## Rattus norvegicus Mmrn1 – Multimerin 1

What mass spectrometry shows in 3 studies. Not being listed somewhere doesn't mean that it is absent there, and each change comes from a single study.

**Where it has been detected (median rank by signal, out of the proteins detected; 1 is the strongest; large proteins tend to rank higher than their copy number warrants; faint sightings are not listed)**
  blood — no. 140 of 1400 (1 study)
  left atrium — no. 2900 of 5600 (1 study)
  right atrium — no. 3600 of 5700 (1 study)

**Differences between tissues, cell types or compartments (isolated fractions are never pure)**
  defect callus with scaffold vs contralateral bone, diabetic rats, 42 days [femoral bone tissue of rats]: 3-fold lower (n=4)
  defect callus with scaffold vs contralateral bone, non-diabetic rats, 21 days [femoral bone tissue of rats]: 2.3-fold lower (n=4)
  defect callus with scaffold vs contralateral bone, diabetic rats, 21 days [femoral bone tissue of rats]: 2.7-fold lower (n=4)
  left atrium vs left ventricle [heart tissue of rats]: 16-fold higher (n=3)